**Sus scrofa GTF2B, Transcription initiation factor IIB**

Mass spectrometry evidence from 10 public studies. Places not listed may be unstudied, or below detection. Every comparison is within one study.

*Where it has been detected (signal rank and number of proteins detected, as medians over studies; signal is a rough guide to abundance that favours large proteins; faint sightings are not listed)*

• granulosa cells | rank 1300 of 4300 (1 study)
• pancreatic ductal organoids | rank 3000 of 8300 (1 study)
• pituitary gland | rank 2900 of 6400 (1 study)
• jejunum | rank 2100 of 3500 (1 study)
• lung | rank 3100 of 6100 (1 study)
• lung | rank 3000 of 4600 (1 study)
• pancreas | rank 3800 of 6500 (2 studies, 3700 to 3800)
• longissimus dorsi muscle | rank 3400 of 5100 (1 study)
• anterior pituitary cells | rank 4300 of 6400 (1 study)